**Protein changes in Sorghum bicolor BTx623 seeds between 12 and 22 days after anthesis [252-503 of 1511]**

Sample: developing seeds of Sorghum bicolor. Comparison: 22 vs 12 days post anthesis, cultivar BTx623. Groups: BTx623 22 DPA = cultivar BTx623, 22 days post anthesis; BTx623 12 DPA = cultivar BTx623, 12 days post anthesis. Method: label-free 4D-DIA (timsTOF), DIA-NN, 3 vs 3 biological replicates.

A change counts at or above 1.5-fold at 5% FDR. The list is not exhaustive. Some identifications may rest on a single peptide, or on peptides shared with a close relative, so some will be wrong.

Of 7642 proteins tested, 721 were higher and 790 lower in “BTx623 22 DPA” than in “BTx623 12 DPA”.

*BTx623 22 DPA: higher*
Gene name	Protein name	Factor	Same direction in
SORBI_3007G075250	Knottins-like domain-containing protein	9.1-fold	3/3
SORBI_3003G419300	Peptidase A1 domain-containing protein	9.1-fold	3/3
SORBI_3003G144500	Uncharacterized protein	9-fold	3/3
SORBI_3007G168100	Uncharacterized protein	8.9-fold	3/3
SORBI_3004G294500	Uncharacterized protein	8.9-fold	3/3
SORBI_3001G048900	EF-hand domain-containing protein	8.6-fold	3/3
SORBI_3001G418600	Uncharacterized protein	8.6-fold	3/3
SORBI_3001G205800	LanC-like protein GCL2	8.5-fold	3/3
SORBI_3005G055300	Tropinone reductase	8.4-fold	3/3
SORBI_3004G164800	Poly [ADP-ribose] polymerase	8.4-fold	3/3
SORBI_3001G059800	Cupin type-1 domain-containing protein	8.3-fold	3/3
SORBI_3001G544400	Oleosin	8.2-fold	3/3
SORBI_3001G380800	Cupin type-1 domain-containing protein	8-fold	3/3
SORBI_3001G384100	phosphoglycerate mutase (2,3-diphosphoglycerate-independent)	7.4-fold	3/3
SORBI_3001G469300	Cupin type-1 domain-containing protein	7.3-fold	3/3
SORBI_3003G389400	Patatin	7.3-fold	3/3
SORBI_3006G132400	chitinase	7.3-fold	3/3
SORBI_3001G388100	Uncharacterized protein	7-fold	3/3
SORBI_3002G316900	Aconitate hydratase	6.9-fold	3/3
SORBI_3002G151200	Uncharacterized protein	6.9-fold	3/3
SORBI_3001G017500	Uncharacterized protein	6.9-fold	3/3
SORBI_3001G454000	Heat shock 70 kDa protein 8	6.9-fold	3/3
SORBI_3010G101300	Pyruvate dehydrogenase E1 component subunit alpha	6.9-fold	3/3
SORBI_3006G155300	Uncharacterized protein	6.8-fold	3/3
SORBI_3003G241400	Seed maturation protein PM41	6.8-fold	3/3
SORBI_3001G498900	Uncharacterized protein	6.8-fold	3/3
SORBI_3003G437800	Uncharacterized protein	6.8-fold	3/3
SORBI_3009G241900	Oleosin	6.7-fold	3/3
SORBI_3007G059200	Uncharacterized protein	6.7-fold	3/3
SORBI_3001G058800	Cysteine proteinase	6.6-fold	3/3
SORBI_3001G090900	SMP domain-containing protein	6.6-fold	3/3
SORBI_3006G210500	Uncharacterized protein	6.5-fold	3/3
SORBI_3004G228900	SHSP domain-containing protein	6.4-fold	3/3
SORBI_3001G181600	Uncharacterized protein	6.3-fold	3/3
SORBI_3003G357800	SOUL heme-binding protein	6.3-fold	3/3
SORBI_3002G242300	Caffeoyl-CoA O-methyltransferase	6-fold	3/3
SORBI_3006G154300	Alpha-amylase/subtilisin inhibitor	6-fold	3/3
SORBI_3001G125300	Ethylene-insensitive protein 2	5.8-fold	3/3
SORBI_3003G331700	Thaumatin-like protein	5.6-fold	3/3
SORBI_3001G412800	GST N-terminal domain-containing protein	5.5-fold	3/3
SORBI_3002G076600	BHLH domain-containing protein	5.5-fold	3/3
SORBI_3003G418200	Spermatogenesis-associated protein 20-like TRX domain-containing protein	5.5-fold	3/3
SORBI_3001G126900	Oleosin	5.5-fold	3/3
SORBI_3001G351400	Peptidase C14 caspase domain-containing protein	5.4-fold	3/3
SORBI_3006G050600	DUF7733 domain-containing protein	5.3-fold	3/3
SORBI_3010G011900	Uncharacterized protein	5.2-fold	3/3
SORBI_3007G137700	Uncharacterized protein	5.1-fold	3/3
SORBI_3002G413200	Glycosyltransferase N-terminal domain-containing protein	5.1-fold	3/3
SORBI_3001G208500	Uncharacterized protein	5.1-fold	3/3
SORBI_3010G156000	GDSL esterase/lipase	5.1-fold	2/2
SORBI_3001G307000	DUF7733 domain-containing protein	5-fold	3/3
SORBI_3002G261600	Uncharacterized protein	4.9-fold	3/3
SORBI_3001G066000	glutathione transferase	4.9-fold	3/3
SORBI_3001G351500	Peptidase C14 caspase domain-containing protein	4.8-fold	3/3
SORBI_3010G175800	Glutathione S-transferase	4.7-fold	3/3
SORBI_3004G216600	Glutaredoxin domain-containing protein	4.7-fold	3/3
SORBI_3002G370300	Pectinesterase	4.7-fold	3/3
SORBI_3005G215400	Bowman-Birk serine protease inhibitors family domain-containing protein	4.7-fold	3/3
SORBI_3001G203100	Uncharacterized protein	4.7-fold	3/3
SORBI_3003G397600	Uncharacterized protein	4.7-fold	3/3
THI1-1	Thiamine thiazole synthase 1, chloroplastic	4.6-fold	3/3
SORBI_3003G350400	Osmotin-like protein	4.6-fold	3/3
SORBI_3004G024200	Bax inhibitor 1	4.6-fold	3/3
SORBI_3009G009900	Uncharacterized protein	4.5-fold	3/3
SORBI_3010G044600	Esterase	4.5-fold	3/3
SORBI_3002G421300	PH domain-containing protein	4.4-fold	3/3
SORBI_3001G504400	Uncharacterized protein	4.4-fold	3/3
SORBI_3006G167700	Oleosin	4.4-fold	3/3
SORBI_3003G419500	Peptidase A1 domain-containing protein	4.3-fold	3/3
SORBI_3009G201500	Chaperone protein ClpB1	4.3-fold	3/3
SORBI_3001G400700	Bet v I/Major latex protein domain-containing protein	4.3-fold	3/3
SORBI_3006G277600	Peroxidase	4.3-fold	3/3
Sb03g046810	Cationic peroxidase SPC4	4.3-fold	3/3
SORBI_3006G143600	Caleosin	4.3-fold	3/3
SORBI_3005G165700	Plant antimicrobial peptide domain-containing protein	4.3-fold	3/3
SORBI_3002G391100	Peroxiredoxin	4.3-fold	3/3
SORBI_3004G108100	EF-hand domain-containing protein	4.2-fold	3/3
SORBI_3010G233200	Protein HEAT-STRESS-ASSOCIATED 32	4.2-fold	3/3
SORBI_3001G431200	Galactose oxidase-like Early set domain-containing protein	4.2-fold	3/3
SORBI_3002G107400	FAD-binding PCMH-type domain-containing protein	4.2-fold	3/3
SORBI_3004G301800	Legumain prodomain domain-containing protein	4.2-fold	3/3
SORBI_3010G147600	Reticulon-like protein	4.2-fold	3/3
SORBI_3008G037000	Purple acid phosphatase	4.1-fold	3/3
SORBI_3002G351400	Zeamatin-like protein	4.1-fold	3/3
SORBI_3004G114600	Uncharacterized protein	4.1-fold	3/3
SORBI_3009G231500	DUF679 domain membrane protein 7	4-fold	3/3
SORBI_3009G150700	Zinc-ribbon 15 domain-containing protein	4-fold	3/3
SORBI_3008G095000	GRAM domain-containing protein	4-fold	3/3
SORBI_3001G508800	Beta-amylase	3.9-fold	3/3
SORBI_3003G051400	Cytochrome c oxidase subunit 5C	3.8-fold	3/3
SORBI_3001G400900	Bet v I/Major latex protein domain-containing protein	3.8-fold	3/3
SORBI_3001G385900	PH domain-containing protein	3.8-fold	3/3
SORBI_3004G105300	Peroxidase	3.8-fold	3/3
SORBI_3001G396900	Uncharacterized protein	3.7-fold	3/3
SORBI_3003G292400	Malic enzyme	3.7-fold	3/3
SORBI_3002G185100	succinate dehydrogenase	3.7-fold	3/3
SORBI_3008G166300	RING-type domain-containing protein	3.7-fold	3/3
SORBI_3001G383100	hydroxyacylglutathione hydrolase	3.7-fold	3/3
SORBI_3002G121300	Serine carboxypeptidase-like 19	3.7-fold	3/3
SORBI_3001G264300	SHSP domain-containing protein	3.7-fold	3/3
SORBI_3009G088800	Uncharacterized protein	3.6-fold	3/3
SORBI_3009G231400	J domain-containing protein	3.6-fold	3/3
SORBI_3001G119100	Plantacyanin	3.6-fold	3/3
SORBI_3005G224500	Peptidase A1 domain-containing protein	3.6-fold	3/3
SORBI_3003G085300	Bowman-Birk serine protease inhibitors family domain-containing protein	3.6-fold	3/3
SORBI_3006G122600	protein-L-isoaspartate(D-aspartate) O-methyltransferase	3.6-fold	3/3
SORBI_3002G195000	CENP-V/GFA domain-containing protein	3.5-fold	3/3
SORBI_3003G350700	Uncharacterized protein	3.5-fold	3/3
SORBI_3003G244600	chitinase	3.5-fold	3/3
SORBI_3006G127100	Malate synthase	3.5-fold	3/3
SORBI_3002G274800	Staygreen protein domain-containing protein	3.4-fold	3/3
SORBI_3006G068100	Purple acid phosphatase	3.4-fold	3/3
SORBI_3003G246700	Iron-sulfur cluster assembly protein	3.4-fold	3/3
SORBI_3004G037300	Terpene cyclase/mutase family member	3.4-fold	3/3
SORBI_3010G024600	CAF17 C-terminal domain-containing protein	3.4-fold	3/3
SORBI_3003G203600	Aldehyde dehydrogenase 1	3.4-fold	3/3
SORBI_3001G372500	UDP-glucose 4-epimerase	3.3-fold	3/3
SORBI_3007G158200	Uncharacterized protein	3.3-fold	3/3
SORBI_3002G281600	DNA/RNA-binding protein Alba-like domain-containing protein	3.3-fold	3/3
SORBI_3009G023700	Uncharacterized protein	3.3-fold	3/3
SORBI_3003G342100	NAD-dependent epimerase/dehydratase domain-containing protein	3.2-fold	3/3
SORBI_3003G227900	Cytochrome P450	3.2-fold	3/3

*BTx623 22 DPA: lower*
Gene name	Protein	Factor	Same direction in
SORBI_3002G403700	Condensin-1 complex subunit CAP-D2	3.3-fold	2/2
SORBI_3005G122300	Uncharacterized protein	3.3-fold	3/3
SORBI_3008G062500	Glycine cleavage system H protein	3.3-fold	3/3
SORBI_3003G250700	FAS1 domain-containing protein	3.3-fold	3/3
SORBI_3003G393800	30S ribosomal protein S31, chloroplastic	3.3-fold	3/3
SORBI_3006G248300	Lipoxygenase	3.3-fold	3/3
SORBI_3008G053200	Fructose-bisphosphate aldolase	3.3-fold	3/3
SORBI_3002G249900	NAD-dependent epimerase/dehydratase domain-containing protein	3.3-fold	2/2
SORBI_3007G041000	Uncharacterized protein	3.3-fold	3/3
SORBI_3007G047300	Caffeic acid 3-O-methyltransferase	3.3-fold	3/3
SORBI_3003G209800	Chlorophyll a-b binding protein, chloroplastic	3.2-fold	3/3
SORBI_3006G021600	TPM domain-containing protein	3.2-fold	3/3
SORBI_3007G123000	Uncharacterized protein	3.1-fold	3/3
SORBI_3005G058500	Knottin scorpion toxin-like domain-containing protein	3.1-fold	3/3
RBCS	Ribulose bisphosphate carboxylase small subunit, chloroplastic	3.1-fold	3/3
SORBI_3006G070564	Cell wall invertase	3.1-fold	3/3
SORBI_3001G010100	STI1/HOP DP domain-containing protein	3.1-fold	3/3
SORBI_3004G238500	Geranylgeranyl diphosphate reductase, chloroplastic	3.1-fold	3/3
SORBI_3010G020100	glucan endo-1,3-beta-D-glucosidase	3.1-fold	3/3
SORBI_3002G119500	Uncharacterized protein	3.1-fold	3/3
SORBI_3010G183800	RNA helicase	3.1-fold	3/3
ycf4	Photosystem I assembly protein Ycf4	3.1-fold	3/3
SORBI_3002G200900	AB hydrolase-1 domain-containing protein	3.1-fold	3/3
SORBI_3001G439400	GH10 domain-containing protein	3-fold	3/3
SORBI_3001G093000	Uncharacterized protein	3-fold	3/3
SORBI_3005G128100	Acyl carrier protein	3-fold	3/3
SORBI_3009G229700	Photosystem I reaction center subunit VI	3-fold	3/3
SORBI_3002G161200	Subtilisin-like protease	3-fold	3/3
SORBI_3001G089000	Beta-glucosidase	2.9-fold	3/3
SORBI_3010G190800	Alpha-L-arabinofuranosidase B arabinose-binding domain-containing protein	2.9-fold	3/3
SORBI_3001G406800	Asparagine synthetase [glutamine-hydrolyzing]	2.9-fold	3/3
SORBI_3002G058000	Thioredoxin	2.9-fold	3/3
SORBI_3003G356000	Delta-1-pyrroline-5-carboxylate synthase	2.9-fold	3/3
SORBI_3003G023800	Peptide N-acetyl-beta-D-glucosaminyl asparaginase amidase A N-terminal domain-containing protein	2.9-fold	3/3
SORBI_3001G528100	Peroxidase	2.9-fold	3/3
SORBI_3005G056400	Fructose-bisphosphate aldolase	2.9-fold	3/3
SORBI_3001G330600	PRISE-like Rossmann-fold domain-containing protein	2.9-fold	3/3
SORBI_3001G297700	Uncharacterized protein	2.9-fold	3/3
SORBI_3002G172700	glucose-6-phosphate 1-epimerase	2.8-fold	3/3
SORBI_3005G186500	Carboxypeptidase	2.8-fold	3/3
SORBI_3002G288300	Chlorophyll a-b binding protein, chloroplastic	2.8-fold	3/3
SORBI_3008G052000	Amidase domain-containing protein	2.8-fold	3/3
petA	Cytochrome f	2.8-fold	3/3
SORBI_3006G111100	Bet v I/Major latex protein domain-containing protein	2.8-fold	3/3
SORBI_3006G015900	Thaumatin-like protein	2.8-fold	3/3
SORBI_3010G230000	L-ascorbate oxidase	2.8-fold	3/3
SORBI_3001G020500	Receptor-like serine/threonine-protein kinase	2.8-fold	2/2
SORBI_3005G156100	Long-chain-fatty-acid--CoA ligase	2.8-fold	3/3
Rca2	Ribulose bisphosphate carboxylase/oxygenase activase, chloroplastic	2.8-fold	3/3
SORBI_3004G001300	glycerate dehydrogenase	2.8-fold	3/3
SORBI_3003G399000	Uncharacterized protein	2.8-fold	3/3
SORBI_3003G316300	Insulin degrading enzyme	2.8-fold	3/3
SORBI_3003G128700	Flavin-containing monooxygenase	2.8-fold	3/3
SORBI_3004G010000	Carboxypeptidase	2.8-fold	3/3
SORBI_3006G143300	RRM domain-containing protein	2.8-fold	3/3
SORBI_3005G018050	C3H1-type domain-containing protein	2.7-fold	2/2
SORBI_3002G407700	Ketoreductase domain-containing protein	2.7-fold	3/3
SORBI_3004G211833	Cytochrome c oxidase subunit	2.7-fold	3/3
SORBI_3003G017800	DJ-1/PfpI domain-containing protein	2.7-fold	3/3
SORBI_3001G012400	Glycosyltransferase	2.7-fold	3/3
SORBI_3009G060300	Alliinase C-terminal domain-containing protein	2.7-fold	3/3
SORBI_3001G073400	Uncharacterized protein	2.7-fold	3/3
SORBI_3008G063100	Thioredoxin domain-containing protein	2.7-fold	3/3
SORBI_3002G329500	Beta-amylase	2.7-fold	3/3
SORBI_3007G170400	Chalcone synthase	2.7-fold	3/3
SORBI_3001G070500	Photosystem I reaction center subunit III	2.7-fold	3/3
SORBI_3006G206200	Uncharacterized protein	2.7-fold	3/3
SORBI_3001G147400	Ferredoxin	2.7-fold	3/3
SORBI_3003G105000	Carbohydrate kinase PfkB domain-containing protein	2.7-fold	2/2
psaB	Photosystem I P700 chlorophyll a apoprotein A2	2.7-fold	3/3
SORBI_3008G030700	Non-specific lipid-transfer protein	2.7-fold	3/3
SORBI_3008G182100	Embryo surrounding factor 1 brassicaceae domain-containing protein	2.7-fold	3/3
SORBI_3006G144500	aldehyde oxygenase (deformylating)	2.7-fold	3/3
SORBI_3003G127100	Peroxidase	2.7-fold	3/3
SORBI_3002G341500	PPIase cyclophilin-type domain-containing protein	2.7-fold	3/3
SORBI_3004G056900	Chlorophyll a-b binding protein, chloroplastic	2.7-fold	3/3
SORBI_3008G021900	Apyrase	2.7-fold	3/3
SORBI_3007G136900	Chlorophyll a-b binding protein, chloroplastic	2.7-fold	3/3
SORBI_3002G197000	Cytokinin hydroxylase	2.7-fold	3/3
SORBI_3001G472800	Inositol-3-phosphate synthase	2.7-fold	3/3
SORBI_3003G328200	PsbP C-terminal domain-containing protein	2.7-fold	3/3
SORBI_3006G274200	Peptidase A1 domain-containing protein	2.7-fold	3/3
SORBI_3003G136400	Peptidyl-prolyl cis-trans isomerase	2.7-fold	3/3
SORBI_3006G264201	Chlorophyll a-b binding protein, chloroplastic	2.6-fold	3/3
SORBI_3006G177000	Cytochrome P450	2.6-fold	3/3
SORBI_3005G212000	Bifunctional inhibitor/plant lipid transfer protein/seed storage helical domain-containing protein	2.6-fold	3/3
SORBI_3003G239500	Phospholipase A1	2.6-fold	3/3
SORBI_3002G419700	EF-hand domain-containing protein	2.6-fold	3/3
SORBI_3010G209300	No apical meristem-associated C-terminal domain-containing protein	2.6-fold	2/2
SORBI_3002G074000	Protein kinase domain-containing protein	2.6-fold	2/2
psbF	Cytochrome b559 subunit beta	2.6-fold	3/3
SORBI_3004G319000	Subtilisin-like protease	2.6-fold	3/3
SORBI_3005G189800	Knottin scorpion toxin-like domain-containing protein	2.6-fold	3/3
SORBI_3001G074000	non-specific serine/threonine protein kinase	2.6-fold	3/3
psaA	Photosystem I P700 chlorophyll a apoprotein A1	2.6-fold	3/3
SORBI_3006G010400	tRNA-dihydrouridine(47) synthase [NAD(P)(+)]	2.6-fold	3/3
SORBI_3002G297300	Cyanobacterial aminoacyl-tRNA synthetase CAAD domain-containing protein	2.6-fold	3/3
SORBI_3008G021300	FHA domain-containing protein	2.6-fold	3/3
SORBI_3001G135100	Magnesium transporter	2.6-fold	3/3
SORBI_3001G425400	Fructose-1,6-bisphosphatase, chloroplastic	2.6-fold	3/3
SORBI_3002G175400	Delta8-sphingolipid desaturase	2.6-fold	3/3
SORBI_3004G309200	Alpha-amylase	2.6-fold	3/3
SORBI_3008G189500	Purple acid phosphatase	2.6-fold	3/3
SORBI_3009G070800	Acid phosphatase	2.5-fold	3/3
SORBI_3001G046900	Photosystem I reaction center subunit II, chloroplastic	2.5-fold	3/3
SORBI_3006G211900	Probable cinnamyl alcohol dehydrogenase	2.5-fold	3/3
SORBI_3005G131100	Uncharacterized protein	2.5-fold	3/3
SORBI_3010G002000	glycine--tRNA ligase	2.5-fold	3/3
rbcL	Ribulose bisphosphate carboxylase large chain	2.5-fold	3/3
SORBI_3008G079400	glutathione transferase	2.5-fold	3/3
SORBI_3003G295800	Large ribosomal subunit protein uL13c	2.5-fold	3/3
SORBI_3004G122800	Uncharacterized protein	2.5-fold	3/3
SORBI_3010G168800	Inositol oxygenase	2.5-fold	3/3
SORBI_3008G030100	Chalcone-flavonone isomerase family protein	2.5-fold	3/3
SORBI_3007G198000	DOMON domain-containing protein	2.5-fold	3/3
SORBI_3001G527100	Large ribosomal subunit protein uL11c	2.5-fold	3/3
SORBI_3001G081100	Subtilisin-like protease	2.5-fold	3/3
SORBI_3008G021700	peptidylprolyl isomerase	2.5-fold	3/3
SORBI_3002G087500	Ribosome-inactivating protein	2.5-fold	3/3
SORBI_3001G050300	Bifunctional inhibitor/plant lipid transfer protein/seed storage helical domain-containing protein	2.5-fold	3/3
SORBI_3002G158800	Uncharacterized protein	2.5-fold	3/3
SORBI_3002G352100	Chlorophyll a-b binding protein, chloroplastic	2.5-fold	3/3

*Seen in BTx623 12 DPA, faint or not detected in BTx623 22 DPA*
Symbol	Protein name	Replicates detected
SORBI_3002G045200	Protein kinase domain-containing protein	3/3
SORBI_3001G458600	Beta-glucosidase	3/3
SORBI_3009G078600	Esterase	3/3
SORBI_3002G345500	Knottins-like domain-containing protein	3/3
SORBI_3009G252600	AAA+ ATPase domain-containing protein	3/3
SORBI_3001G425700	non-specific serine/threonine protein kinase	3/3
SORBI_3008G101900	Plastid division regulator MinE	3/3
SORBI_3010G233700	GDSL esterase/lipase	3/3